Proteome of untransfected human HEK293 Flp-In cells (rows 1–466 of 6061)

HEK293 Flp-In cells are a human embryonic kidney-derived line engineered with a recombination site for inserting transgenes, and are widely used to express transporters. These are the parental cells, harvested as whole-cell pellets and lysed in SDS. They serve as the baseline for cells expressing the orphan transporter SLC22A10.

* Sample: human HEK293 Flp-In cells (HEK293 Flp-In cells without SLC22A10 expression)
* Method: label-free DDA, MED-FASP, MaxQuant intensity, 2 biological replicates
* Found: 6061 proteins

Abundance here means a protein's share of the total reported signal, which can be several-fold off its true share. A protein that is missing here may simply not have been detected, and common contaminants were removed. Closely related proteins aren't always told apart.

* HSPA1B/HSPA1A, Heat shock 70 kDa protein 1B  23000 ppm
* H4C1, Histone H4  22000 ppm
* H3C15, Histone H3.2  18000 ppm
* HNRNPA2B1, Heterogeneous nuclear ribonucleoproteins A2/B1  13000 ppm
* H2BC14/H2BC15/H2BC9/…, Histone H2B type 1-M  13000 ppm
* HSPD1, 60 kDa heat shock protein, mitochondrial  11000 ppm
* H2AC6, Histone H2A type 1-C  9600 ppm
* HNRNPA1/HNRNPA1L2/HNRNPA1L3, Heterogeneous nuclear ribonucleoprotein A1  9400 ppm
* RPS27A/UBC, Ubiquitin-ribosomal protein eS31 fusion protein  8800 ppm
* H1-2, Histone H1.2  8500 ppm
* NPM1, Nucleophosmin  8300 ppm
* ENO1, Alpha-enolase  8300 ppm
* H2AC20/H2AC18, Histone H2A type 2-C  8200 ppm
* HSP90AA1, Heat shock protein HSP 90-alpha  8100 ppm
* ACTG1, Actin, cytoplasmic 2  7400 ppm
* EEF1A1/EEF1A1P5, Elongation factor 1-alpha 1  7400 ppm
* GAPDH, Glyceraldehyde-3-phosphate dehydrogenase  7300 ppm
* HNRNPU, Heterogeneous nuclear ribonucleoprotein U  6900 ppm
* HSP90AB1, Heat shock protein HSP 90-beta  6400 ppm
* TUBA1B/TUBA4A, Tubulin alpha-1B chain  6000 ppm
* ACTB, Actin, cytoplasmic 1  5900 ppm
* HSPA9, Stress-70 protein, mitochondrial  5600 ppm
* NCL, Nucleolin  5500 ppm
* CSE1L, Exportin-2  5200 ppm
* HNRNPH1, Heterogeneous nuclear ribonucleoprotein H  4800 ppm
* HNRNPL, Heterogeneous nuclear ribonucleoprotein L  4700 ppm
* HNRNPK, Heterogeneous nuclear ribonucleoprotein K  4700 ppm
* CKB, Creatine kinase B-type  4700 ppm
* TUBB4B, Tubulin beta-4B chain  4600 ppm
* HSP90B1, Endoplasmin  4500 ppm
* PKM, Pyruvate kinase PKM  4400 ppm
* LMNB1, Lamin-B1  4400 ppm
* FASN, Fatty acid synthase  4300 ppm
* ATP5F1B, ATP synthase F(1) complex subunit beta, mitochondrial  4300 ppm
* PRKDC, DNA-dependent protein kinase catalytic subunit  4200 ppm
* HSPA8, Heat shock cognate 71 kDa protein  4200 ppm
* DHX9, ATP-dependent RNA helicase A  4100 ppm
* HNRNPA3, Heterogeneous nuclear ribonucleoprotein A3  4000 ppm
* EEF2, Elongation factor 2  3900 ppm
* LDHB, L-lactate dehydrogenase B chain  3900 ppm
* PARP1, Poly [ADP-ribose] polymerase 1  3800 ppm
* ATP5F1A, ATP synthase F(1) complex subunit alpha, mitochondrial  3800 ppm
* VIM, Vimentin  3700 ppm
* MATR3, Matrin-3  3400 ppm
* MKI67, Proliferation marker protein Ki-67  3400 ppm
* HNRNPC, Heterogeneous nuclear ribonucleoproteins C1/C2  3300 ppm
* TPI1, Triosephosphate isomerase  3200 ppm
* HNRNPM, Heterogeneous nuclear ribonucleoprotein M  3200 ppm
* SLC25A6, ADP/ATP translocase 3  3200 ppm
* YWHAE, 14-3-3 protein epsilon  3200 ppm
* H1-3, Histone H1.3  3100 ppm
* HNRNPR, Heterogeneous nuclear ribonucleoprotein R  2700 ppm
* PGK1, Phosphoglycerate kinase 1  2700 ppm
* HNRNPA0, Heterogeneous nuclear ribonucleoprotein A0  2700 ppm
* MDH2, Malate dehydrogenase, mitochondrial  2500 ppm
* LDHA, L-lactate dehydrogenase A chain  2500 ppm
* PPIA, Peptidyl-prolyl cis-trans isomerase A  2500 ppm
* TOP2A, DNA topoisomerase 2-alpha  2500 ppm
* PTBP1, Polypyrimidine tract-binding protein 1  2500 ppm
* CANX, Calnexin  2400 ppm
* HSPA5, Endoplasmic reticulum chaperone BiP  2400 ppm
* TRIM28, Transcription intermediary factor 1-beta  2400 ppm
* ACTN4, Alpha-actinin-4  2400 ppm
* GPI, Glucose-6-phosphate isomerase  2300 ppm
* ILF3, Interleukin enhancer-binding factor 3  2300 ppm
* P4HB, Protein disulfide-isomerase  2300 ppm
* DDX21, Nucleolar RNA helicase 2  2300 ppm
* PRDX1, Peroxiredoxin-1  2300 ppm
* PHB1, Prohibitin 1  2200 ppm
* CLTC, Clathrin heavy chain 1  2200 ppm
* PDIA3, Protein disulfide-isomerase A3  2200 ppm
* VDAC1, Non-selective voltage-gated ion channel VDAC1  2200 ppm
* LRPPRC, Leucine-rich PPR motif-containing protein, mitochondrial  2200 ppm
* RPL4, Large ribosomal subunit protein uL4  2200 ppm
* DDX39B, Spliceosome RNA helicase DDX39B  2200 ppm
* PRPF8, Pre-mRNA-processing-splicing factor 8  2100 ppm
* NME2, Nucleoside diphosphate kinase B  2100 ppm
* OAT, Ornithine aminotransferase, mitochondrial  2100 ppm
* CALR, Calreticulin  2100 ppm
* ALDOA, Fructose-bisphosphate aldolase A  2000 ppm
* HNRNPD, Heterogeneous nuclear ribonucleoprotein D0  2000 ppm
* EIF4A1, Eukaryotic initiation factor 4A-I  2000 ppm
* MACROH2A1, Core histone macro-H2A.1  1900 ppm
* MYH9, Myosin-9  1900 ppm
* ATP1A1, Sodium/potassium-transporting ATPase subunit alpha-1  1900 ppm
* TUFM, Elongation factor Tu, mitochondrial  1900 ppm
* SF3B1, Splicing factor 3B subunit 1  1900 ppm
* KPNB1, Importin subunit beta-1  1900 ppm
* SPTAN1, Spectrin alpha chain, non-erythrocytic 1  1800 ppm
* XRCC5, X-ray repair cross-complementing protein 5  1800 ppm
* EIF5A/EIF5AL1, Eukaryotic translation initiation factor 5A-1  1800 ppm
* PHB2, Prohibitin-2  1800 ppm
* HNRNPDL, Heterogeneous nuclear ribonucleoprotein D-like  1800 ppm
* ATP2A2, Sarcoplasmic/endoplasmic reticulum calcium ATPase 2  1800 ppm
* RPS3A, Small ribosomal subunit protein eS1  1800 ppm
* XRCC6, X-ray repair cross-complementing protein 6  1800 ppm
* ILF2, Interleukin enhancer-binding factor 2  1700 ppm
* CCT2, T-complex protein 1 subunit beta  1700 ppm
* SNRNP200, U5 small nuclear ribonucleoprotein 200 kDa helicase  1700 ppm
* RPS4X, Small ribosomal subunit protein eS4, X isoform  1700 ppm
* HNRNPAB, Heterogeneous nuclear ribonucleoprotein A/B  1700 ppm
* SRSF1, Serine/arginine-rich splicing factor 1  1700 ppm
* DDX5, Probable ATP-dependent RNA helicase DDX5  1700 ppm
* HSPE1, 10 kDa heat shock protein, mitochondrial  1700 ppm
* TCP1, T-complex protein 1 subunit alpha  1700 ppm
* PFN1, Profilin-1  1600 ppm
* SFPQ, Splicing factor, proline- and glutamine-rich  1600 ppm
* MYBBP1A, Myb-binding protein 1A  1600 ppm
* C1QBP, Complement component 1 Q subcomponent-binding protein, mitochondrial  1600 ppm
* VDAC2, Non-selective voltage-gated ion channel VDAC2  1600 ppm
* PGAM1, Phosphoglycerate mutase 1  1500 ppm
* CCT8, T-complex protein 1 subunit theta  1500 ppm
* HNRNPF, Heterogeneous nuclear ribonucleoprotein F  1500 ppm
* RPL3, Large ribosomal subunit protein uL3  1500 ppm
* VCP, Transitional endoplasmic reticulum ATPase  1500 ppm
* GOT2, Aspartate aminotransferase, mitochondrial  1500 ppm
* SLC25A5, ADP/ATP translocase 2  1500 ppm
* RPLP0/RPLP0P6, Large ribosomal subunit protein uL10  1500 ppm
* DDX17, Probable ATP-dependent RNA helicase DDX17  1500 ppm
* SPTBN1, Spectrin beta chain, non-erythrocytic 1  1400 ppm
* RAN, GTP-binding nuclear protein Ran  1400 ppm
* CCT4, T-complex protein 1 subunit delta  1400 ppm
* TRAP1, Heat shock protein 75 kDa, mitochondrial  1400 ppm
* U2AF2, Splicing factor U2AF 65 kDa subunit  1400 ppm
* EFTUD2, 116 kDa U5 small nuclear ribonucleoprotein component  1400 ppm
* LRRC59, Leucine-rich repeat-containing protein 59  1400 ppm
* UBA1, Ubiquitin-like modifier-activating enzyme 1  1400 ppm
* RPN1, Dolichyl-diphosphooligosaccharide--protein glycosyltransferase subunit 1  1400 ppm
* FUS, RNA-binding protein FUS  1400 ppm
* KRT8, Keratin, type II cytoskeletal 8  1300 ppm
* H3-7, Histone H3-7  1300 ppm
* TMPO, Lamina-associated polypeptide 2, isoform alpha  1300 ppm
* BCLAF1, Bcl-2-associated transcription factor 1  1300 ppm
* RPS8, Small ribosomal subunit protein eS8  1300 ppm
* CCT5, T-complex protein 1 subunit epsilon  1300 ppm
* RPL7A, Large ribosomal subunit protein eL8  1300 ppm
* DYNC1H1, Cytoplasmic dynein 1 heavy chain 1  1300 ppm
* CCT6A, T-complex protein 1 subunit zeta  1300 ppm
* RBMX, RNA-binding motif protein, X chromosome  1300 ppm
* RPLP2, Large ribosomal subunit protein P2  1300 ppm
* RPL8, Large ribosomal subunit protein uL2  1300 ppm
* RPL7, Large ribosomal subunit protein uL30  1300 ppm
* CS, Citrate synthase, mitochondrial  1300 ppm
* TMEM41B, Transmembrane protein 41B  1200 ppm
* EIF4A3, Eukaryotic initiation factor 4A-III  1200 ppm
* ANXA2/ANXA2P2, Annexin A2  1200 ppm
* ALYREF, THO complex subunit 4  1200 ppm
* RACK1, Small ribosomal subunit protein RACK1  1200 ppm
* ELAVL1, ELAV-like protein 1  1200 ppm
* MYH10, Myosin-10  1200 ppm
* RPS2, Small ribosomal subunit protein uS5  1200 ppm
* SLC25A3, Solute carrier family 25 member 3  1200 ppm
* SNRNP70, U1 small nuclear ribonucleoprotein 70 kDa  1100 ppm
* SHMT2, Serine hydroxymethyltransferase, mitochondrial  1100 ppm
* PABPC1, Polyadenylate-binding protein 1  1100 ppm
* RPL13, Large ribosomal subunit protein eL13  1100 ppm
* RBBP7, Histone-binding protein RBBP7  1100 ppm
* SF3B3, Splicing factor 3B subunit 3  1100 ppm
* PRDX3, Thioredoxin-dependent peroxide reductase, mitochondrial  1100 ppm
* TKT, Transketolase  1100 ppm
* CFL1, Cofilin-1  1100 ppm
* RPS14, Small ribosomal subunit protein uS11  1100 ppm
* RPS9, Small ribosomal subunit protein uS4  1100 ppm
* CCT3, T-complex protein 1 subunit gamma  1100 ppm
* SF3B2, Splicing factor 3B subunit 2  1100 ppm
* RPS3, Small ribosomal subunit protein uS3  1100 ppm
* SYNCRIP, Heterogeneous nuclear ribonucleoprotein Q  1100 ppm
* H1-10, Histone H1.10  1100 ppm
* NONO, Non-POU domain-containing octamer-binding protein  1000 ppm
* NUMA1, Nuclear mitotic apparatus protein 1  1000 ppm
* YWHAZ, 14-3-3 protein zeta/delta  1000 ppm
* PDIA4, Protein disulfide-isomerase A4  1000 ppm
* H2AX/H2AC1, Histone H2AX  1000 ppm
* GANAB, Neutral alpha-glucosidase AB  1000 ppm
* NOP56, Nucleolar protein 56  1000 ppm
* TUBB, Tubulin beta chain  1000 ppm
* EEF1G, Elongation factor 1-gamma  1000 ppm
* ETFA, Electron transfer flavoprotein subunit alpha, mitochondrial  990 ppm
* H2AZ2, Histone H2A.V  990 ppm
* SF3A1, Splicing factor 3A subunit 1  990 ppm
* RPL10A, Large ribosomal subunit protein uL1  990 ppm
* RPS5, Small ribosomal subunit protein uS7  980 ppm
* SNRPD3, Small nuclear ribonucleoprotein Sm D3  980 ppm
* CCT7, T-complex protein 1 subunit eta  980 ppm
* CALM3/CALM2/CALM1, Calmodulin-3  970 ppm
* LMNA, Prelamin-A/C  970 ppm
* DSP, Desmoplakin  960 ppm
* MTHFD1, C-1-tetrahydrofolate synthase, cytoplasmic  960 ppm
* PRPF19, Pre-mRNA-processing factor 19  960 ppm
* EIF3A, Eukaryotic translation initiation factor 3 subunit A  960 ppm
* TPR, Nucleoprotein TPR  960 ppm
* SUPT16H, FACT complex subunit SPT16  950 ppm
* STIP1, Stress-induced-phosphoprotein 1  950 ppm
* RPL18, Large ribosomal subunit protein eL18  950 ppm
* ECHS1, Enoyl-CoA hydratase, mitochondrial  940 ppm
* RPS17, Small ribosomal subunit protein eS17  940 ppm
* ACTC1/ACTG2/ACTA1/…, Actin, alpha cardiac muscle 1  940 ppm
* RSL1D1, Ribosomal L1 domain-containing protein 1  930 ppm
* TRPS1, Zinc finger transcription factor Trps1  930 ppm
* RPL5, Large ribosomal subunit protein uL18  930 ppm
* SERBP1, SERPINE1 mRNA-binding protein 1  920 ppm
* SRRM2, Serine/arginine repetitive matrix protein 2  910 ppm
* SRSF9, Serine/arginine-rich splicing factor 9  910 ppm
* ATAD3A, ATPase family AAA domain-containing protein 3A  890 ppm
* HSPA4, Heat shock 70 kDa protein 4  890 ppm
* TOP1, DNA topoisomerase 1  890 ppm
* ERH, Enhancer of rudimentary homolog  880 ppm
* PGRMC1, Membrane-associated progesterone receptor component 1  880 ppm
* RPS12, Small ribosomal subunit protein eS12  880 ppm
* SDHA, Succinate dehydrogenase [ubiquinone] flavoprotein subunit, mitochondrial  870 ppm
* PCBP2, Poly(rC)-binding protein 2  870 ppm
* IMMT, MICOS complex subunit MIC60  870 ppm
* ANXA5, Annexin A5  870 ppm
* B4DLN1, Mitochondrial dicarboxylate carrier  870 ppm
* HNRNPH3, Heterogeneous nuclear ribonucleoprotein H3  870 ppm
* EPRS1, Bifunctional glutamate/proline--tRNA ligase  860 ppm
* RPSA, Small ribosomal subunit protein uS2  860 ppm
* GDI2, Rab GDP dissociation inhibitor beta  860 ppm
* ACO2, Aconitate hydratase, mitochondrial  860 ppm
* RPL27, Large ribosomal subunit protein eL27  850 ppm
* LMNB2, Lamin-B2  850 ppm
* RPS7, Small ribosomal subunit protein eS7  850 ppm
* EIF5B, Eukaryotic translation initiation factor 5B  840 ppm
* ACLY, ATP-citrate synthase  840 ppm
* PRDX6, Peroxiredoxin-6  840 ppm
* SND1, Staphylococcal nuclease domain-containing protein 1  830 ppm
* RPL23A, Large ribosomal subunit protein uL23  830 ppm
* IGF2BP1, Insulin-like growth factor 2 mRNA-binding protein 1  830 ppm
* SMARCA5, SWI/SNF-related matrix-associated actin-dependent regulator of chromatin subfamily A member 5  820 ppm
* SRSF3, Serine/arginine-rich splicing factor 3  820 ppm
* PPA1, Inorganic pyrophosphatase  820 ppm
* KHSRP, Far upstream element-binding protein 2  820 ppm
* YBX1, Y-box-binding protein 1  820 ppm
* RPL12, Large ribosomal subunit protein uL11  810 ppm
* SFXN1, Sideroflexin-1  810 ppm
* PEBP1, Phosphatidylethanolamine-binding protein 1  810 ppm
* CAND1, Cullin-associated NEDD8-dissociated protein 1  810 ppm
* H3C1/H3-4/H3-5, Histone H3.1  810 ppm
* PA2G4, Proliferation-associated protein 2G4  810 ppm
* FLNA, Filamin-A  800 ppm
* RANBP2, E3 SUMO-protein ligase RanBP2  800 ppm
* NOP58, Nucleolar protein 58  800 ppm
* RPL6, Large ribosomal subunit protein eL6  800 ppm
* SMC3, Structural maintenance of chromosomes protein 3  800 ppm
* DHX15, ATP-dependent RNA helicase DHX15  800 ppm
* ALDH18A1, Delta-1-pyrroline-5-carboxylate synthase  800 ppm
* ACIN1, Apoptotic chromatin condensation inducer 1  790 ppm
* DEK, Protein DEK  790 ppm
* HNRNPUL2, Heterogeneous nuclear ribonucleoprotein U-like protein 2  790 ppm
* PRKCSH, Glucosidase 2 subunit beta  780 ppm
* HADHA, Trifunctional enzyme subunit alpha, mitochondrial  780 ppm
* DDX3X, ATP-dependent RNA helicase DDX3X  780 ppm
* MDN1, Midasin  780 ppm
* PGD, 6-phosphogluconate dehydrogenase, decarboxylating  770 ppm
* UCHL1, Ubiquitin carboxyl-terminal hydrolase isozyme L1  770 ppm
* CYB5R3, NADH-cytochrome b5 reductase 3  770 ppm
* KTN1, Kinectin  770 ppm
* ETFB, Electron transfer flavoprotein subunit beta  770 ppm
* PPIB, Peptidyl-prolyl cis-trans isomerase B  760 ppm
* SRP72, Signal recognition particle subunit SRP72  760 ppm
* AK2, Adenylate kinase 2, mitochondrial  760 ppm
* AHCY, Adenosylhomocysteinase  760 ppm
* PHGDH, D-3-phosphoglycerate dehydrogenase  750 ppm
* RPN2, Dolichyl-diphosphooligosaccharide--protein glycosyltransferase subunit 2  750 ppm
* SSRP1, FACT complex subunit SSRP1  750 ppm
* EML4, Echinoderm microtubule-associated protein-like 4  740 ppm
* RPS6, Small ribosomal subunit protein eS6  740 ppm
* CHD4, Chromodomain-helicase-DNA-binding protein 4  740 ppm
* PDIA6, Protein disulfide-isomerase A6  740 ppm
* CBX3, Chromobox protein homolog 3  740 ppm
* SRSF2, Serine/arginine-rich splicing factor 2  730 ppm
* SNRPD2, Small nuclear ribonucleoprotein Sm D2  730 ppm
* RPS19, Small ribosomal subunit protein eS19  730 ppm
* RPL17, Large ribosomal subunit protein uL22  720 ppm
* RPLP1, Large ribosomal subunit protein P1  720 ppm
* RPL22, Large ribosomal subunit protein eL22  720 ppm
* HMGB1/HMGB1P1, High mobility group protein B1  720 ppm
* PNN, Pinin  720 ppm
* AIFM1, Apoptosis-inducing factor 1, mitochondrial  720 ppm
* KHDRBS1, KH domain-containing, RNA-binding, signal transduction-associated protein 1  720 ppm
* EEF1D, Elongation factor 1-delta  720 ppm
* RPL19, Large ribosomal subunit protein eL19  710 ppm
* IPO5, Importin-5  710 ppm
* RPL9, Large ribosomal subunit protein uL6  700 ppm
* SMC1A, Structural maintenance of chromosomes protein 1A  690 ppm
* RPL10/RPL10L, Large ribosomal subunit protein uL16  690 ppm
* SOD1, Superoxide dismutase [Cu-Zn]  690 ppm
* HACD3, Very-long-chain (3R)-3-hydroxyacyl-CoA dehydratase 3  690 ppm
* RPS18, Small ribosomal subunit protein uS13  690 ppm
* GCN1, Stalled ribosome sensor GCN1  690 ppm
* FKBP4, Peptidyl-prolyl cis-trans isomerase FKBP4  680 ppm
* FBL, rRNA 2'-O-methyltransferase fibrillarin  680 ppm
* XPO1, Exportin-1  680 ppm
* NOP2, 28S rRNA (cytosine(4447)-C(5))-methyltransferase  680 ppm
* H3-3A, Histone H3.3  680 ppm
* CKAP4, Cytoskeleton-associated protein 4  680 ppm
* PDCD11, Protein RRP5 homolog  670 ppm
* RUVBL1, RuvB-like 1  670 ppm
* ANXA6, Annexin A6  660 ppm
* PSIP1, PC4 and SFRS1-interacting protein  660 ppm
* GTPBP4, GTP-binding protein 4  650 ppm
* PAICS, Bifunctional phosphoribosylaminoimidazole carboxylase/phosphoribosylaminoimidazole succinocarboxamide synthetase  650 ppm
* KPNA2, Importin subunit alpha-1  650 ppm
* RPS16, Small ribosomal subunit protein uS9  650 ppm
* RBBP4, Histone-binding protein RBBP4  640 ppm
* YWHAQ, 14-3-3 protein theta  640 ppm
* PARK7, Parkinson disease protein 7  640 ppm
* PTGES3, Prostaglandin E synthase 3  630 ppm
* PCBP1, Poly(rC)-binding protein 1  620 ppm
* FLNB, Filamin-B  620 ppm
* RPL27A, Large ribosomal subunit protein uL15  620 ppm
* EZR, Ezrin  610 ppm
* ACAA2, 3-ketoacyl-CoA thiolase, mitochondrial  610 ppm
* HSD17B4, Peroxisomal multifunctional enzyme type 2  610 ppm
* SAFB, Scaffold attachment factor B1  610 ppm
* ATIC, Bifunctional purine biosynthesis protein ATIC  610 ppm
* RPS13, Small ribosomal subunit protein uS15  600 ppm
* EIF4G1, Eukaryotic translation initiation factor 4 gamma 1  600 ppm
* DDX18, ATP-dependent RNA helicase DDX18  600 ppm
* NNT, NAD(P) transhydrogenase, mitochondrial  600 ppm
* ANP32A, Acidic leucine-rich nuclear phosphoprotein 32 family member A  600 ppm
* EEF1B2, Elongation factor 1-beta  590 ppm
* COX4I1, Cytochrome c oxidase subunit 4 isoform 1, mitochondrial  590 ppm
* ALDH7A1, Alpha-aminoadipic semialdehyde dehydrogenase  590 ppm
* RRP1B, Ribosomal RNA processing protein 1 homolog B  590 ppm
* AHNAK, Neuroblast differentiation-associated protein AHNAK  590 ppm
* ARF1/ARF3, ADP-ribosylation factor 1  590 ppm
* NOLC1, Nucleolar and coiled-body phosphoprotein 1  590 ppm
* RUVBL2, RuvB-like 2  580 ppm
* RCC1, Regulator of chromosome condensation  580 ppm
* SSB, Lupus La protein  580 ppm
* HSD17B10, 3-hydroxyacyl-CoA dehydrogenase type-2  580 ppm
* NUP210, Nuclear pore membrane glycoprotein 210  580 ppm
* RPL13A, Large ribosomal subunit protein uL13  580 ppm
* RPL11, Large ribosomal subunit protein uL5  580 ppm
* GART, Trifunctional purine biosynthetic protein adenosine-3  580 ppm
* RBM14, RNA-binding protein 14  570 ppm
* TCOF1, Treacle protein  570 ppm
* STOML2, Stomatin-like protein 2, mitochondrial  570 ppm
* GLUD1/GLUD2, Glutamate dehydrogenase 1, mitochondrial  570 ppm
* GATD3, Glutamine amidotransferase class 1 domain containing 3  570 ppm
* MDH1, Malate dehydrogenase, cytoplasmic  560 ppm
* RPS11, Small ribosomal subunit protein uS17  560 ppm
* YWHAB, 14-3-3 protein beta/alpha  560 ppm
* H2AZ1/H2AZ2, Histone H2A.Z  560 ppm
* FKBP3, Peptidyl-prolyl cis-trans isomerase FKBP3  560 ppm
* IARS1, Isoleucine--tRNA ligase, cytoplasmic  560 ppm
* HNRNPUL1, Heterogeneous nuclear ribonucleoprotein U-like protein 1  560 ppm
* ADAR, Double-stranded RNA-specific adenosine deaminase  550 ppm
* BRIX1, Ribosome biogenesis protein BRX1 homolog  550 ppm
* PPP2R1A, Serine/threonine-protein phosphatase 2A 65 kDa regulatory subunit A alpha isoform  550 ppm
* MCM5, DNA replication licensing factor MCM5  550 ppm
* CDC5L, Cell division cycle 5-like protein  550 ppm
* MCM2, DNA replication licensing factor MCM2  550 ppm
* PCNA, Proliferating cell nuclear antigen  550 ppm
* RPL23, Large ribosomal subunit protein uL14  540 ppm
* HEATR1, HEAT repeat-containing protein 1  540 ppm
* SF3A3, Splicing factor 3A subunit 3  540 ppm
* MCM3, DNA replication licensing factor MCM3  540 ppm
* SRSF7, Serine/arginine-rich splicing factor 7  540 ppm
* EPPK1, Epiplakin  540 ppm
* RRP12, RRP12-like protein  530 ppm
* PSAP, Prosaposin  530 ppm
* TXNDC5, Thioredoxin domain-containing protein 5  530 ppm
* RPL21, Large ribosomal subunit protein eL21  530 ppm
* PRMT1, Protein arginine N-methyltransferase 1  530 ppm
* DLD, Dihydrolipoyl dehydrogenase, mitochondrial  530 ppm
* TARS1, Threonine--tRNA ligase 1, cytoplasmic  530 ppm
* PUF60, Poly(U)-binding-splicing factor PUF60  520 ppm
* MCM7, DNA replication licensing factor MCM7  520 ppm
* SNRPA1, U2 small nuclear ribonucleoprotein A'  520 ppm
* RPS20, Small ribosomal subunit protein uS10  520 ppm
* IMPDH2, Inosine-5'-monophosphate dehydrogenase 2  520 ppm
* RPL30, Large ribosomal subunit protein eL30  520 ppm
* THRAP3, Thyroid hormone receptor-associated protein 3  520 ppm
* VDAC3, Non-selective voltage-gated ion channel VDAC3  520 ppm
* RPS15A, Small ribosomal subunit protein uS8  510 ppm
* LTA4H, Leukotriene A-4 hydrolase  510 ppm
* ACAT1, Acetyl-CoA acetyltransferase, mitochondrial  510 ppm
* ATP5PO, ATP synthase peripheral stalk subunit OSCP, mitochondrial  510 ppm
* MCM6, DNA replication licensing factor MCM6  510 ppm
* NASP, Nuclear autoantigenic sperm protein  510 ppm
* PRPF6, Pre-mRNA-processing factor 6  500 ppm
* VAPA, Vesicle-associated membrane protein-associated protein A  500 ppm
* LBR, Delta(14)-sterol reductase LBR  500 ppm
* BSG, Basigin  500 ppm
* DDX1, ATP-dependent RNA helicase DDX1  500 ppm
* IQGAP1, Ras GTPase-activating-like protein IQGAP1  500 ppm
* RAB1B, Ras-related protein Rab-1B  490 ppm
* HSPH1, Heat shock protein 105 kDa  490 ppm
* BAZ1A, Bromodomain adjacent to zinc finger domain protein 1A  490 ppm
* MDC1, Mediator of DNA damage checkpoint protein 1  490 ppm
* DDB1, DNA damage-binding protein 1  490 ppm
* GTF2I, General transcription factor II-I  490 ppm
* ME2, NAD-dependent malic enzyme, mitochondrial  480 ppm
* RARS1, Arginine--tRNA ligase, cytoplasmic  480 ppm
* RANBP1, Ran-specific GTPase-activating protein  480 ppm
* NUDC, Nuclear migration protein nudC  480 ppm
* RPS23, Small ribosomal subunit protein uS12  480 ppm
* RAB7A, Ras-related protein Rab-7a  480 ppm
* LETM1, Mitochondrial proton/calcium exchanger protein  470 ppm
* KRT19, Keratin, type I cytoskeletal 19  470 ppm
* CPNE3, Copine-3  470 ppm
* TAGLN2, Transgelin-2  470 ppm
* IRS4, Insulin receptor substrate 4  470 ppm
* RPL31, Large ribosomal subunit protein eL31  460 ppm
* MCM4, DNA replication licensing factor MCM4  460 ppm
* HMGA1, High mobility group protein HMG-I/HMG-Y  460 ppm
* U2SURP, U2 snRNP-associated SURP motif-containing protein  460 ppm
* ATP5PB, ATP synthase peripheral stalk subunit b, mitochondrial  460 ppm
* ECH1, Delta(3,5)-Delta(2,4)-dienoyl-CoA isomerase, mitochondrial  460 ppm
* NPEPPS, Puromycin-sensitive aminopeptidase  450 ppm
* EIF3C/EIF3CL, Eukaryotic translation initiation factor 3 subunit C  450 ppm
* SET/SETSIP, Protein SET  450 ppm
* TIMM50, Mitochondrial import inner membrane translocase subunit TIM50  450 ppm
* EPB41L2, Band 4.1-like protein 2  450 ppm
* LARS1, Leucine--tRNA ligase, cytoplasmic  450 ppm
* TARDBP, TAR DNA-binding protein 43  450 ppm
* MARCKS, Myristoylated alanine-rich C-kinase substrate  450 ppm
* HDAC2, Histone deacetylase 2  450 ppm
* NUP155, Nuclear pore complex protein Nup155  450 ppm
* RAB11B, Ras-related protein Rab-11B  450 ppm
* ARHGDIA, Rho GDP-dissociation inhibitor 1  440 ppm
* ATP5F1C, ATP synthase F(1) complex subunit gamma, mitochondrial  440 ppm
* PRDX2, Peroxiredoxin-2  440 ppm
* FUBP1, Far upstream element-binding protein 1  440 ppm
* RPL29, Large ribosomal subunit protein eL29  430 ppm
* RBM4, RNA-binding protein 4  430 ppm
* HP1BP3, Heterochromatin protein 1-binding protein 3  430 ppm
* RPL18A, Large ribosomal subunit protein eL20  430 ppm
* IPO4, Importin-4  430 ppm
* RPS28, Small ribosomal subunit protein eS28  430 ppm
* UQCRC1, Cytochrome b-c1 complex subunit 1, mitochondrial  430 ppm
* NYNRIN, Protein NYNRIN  430 ppm
* VARS1, Valine--tRNA ligase  430 ppm
* LMAN1, Protein ERGIC-53  420 ppm
* SNU13, NHP2-like protein 1  420 ppm
* WDR3, WD repeat-containing protein 3  420 ppm
* NAP1L1, Nucleosome assembly protein 1-like 1  420 ppm
* PPP1CA, Serine/threonine-protein phosphatase PP1-alpha catalytic subunit  420 ppm
* RPL36, Large ribosomal subunit protein eL36  420 ppm
* DARS1, Aspartate--tRNA ligase, cytoplasmic  420 ppm
* FTSJ3, pre-rRNA 2'-O-ribose RNA methyltransferase FTSJ3  420 ppm
* PFKP, ATP-dependent 6-phosphofructokinase, platelet type  420 ppm
* NAT10, RNA cytidine acetyltransferase  420 ppm
* RPL14, Large ribosomal subunit protein eL14  420 ppm
* HUWE1, E3 ubiquitin-protein ligase HUWE1  410 ppm
* NUP205, Nuclear pore complex protein Nup205  410 ppm
* RHOA, Transforming protein RhoA  410 ppm
* SNRPD1, Small nuclear ribonucleoprotein Sm D1  410 ppm
* MOB4, MOB-like protein phocein  410 ppm
* IDH3A, Isocitrate dehydrogenase [NAD] subunit alpha, mitochondrial  410 ppm
* SERPINH1, Serpin H1  410 ppm
* LONP1, Lon protease homolog, mitochondrial  400 ppm
* SNRPB/SNRPN, Small nuclear ribonucleoprotein-associated proteins B and B'  400 ppm
* DPYSL5, Dihydropyrimidinase-related protein 5  400 ppm
* M0QYT0, RRM domain-containing protein  400 ppm
* RPL32, Large ribosomal subunit protein eL32  400 ppm
* SARNP, SAP domain-containing ribonucleoprotein  400 ppm
* NACA, Nascent polypeptide-associated complex subunit alpha  400 ppm
* ATP1B3, Sodium/potassium-transporting ATPase subunit beta-3  400 ppm
* DLST, Dihydrolipoyllysine-residue succinyltransferase component of 2-oxoglutarate dehydrogenase complex, mitochondrial  400 ppm
* CTNNA1, Catenin alpha-1  400 ppm
* DDX42, ATP-dependent RNA helicase DDX42  400 ppm
* SNRPC, U1 small nuclear ribonucleoprotein C  400 ppm
* YWHAG, 14-3-3 protein gamma  400 ppm

Histones, heterogeneous nuclear ribonucleoproteins, heat shock proteins and glycolytic enzymes rank highest, as expected for a rapidly dividing cultured cell line. Creatine kinase B, which HEK293 cells express strongly, is also among the abundant proteins.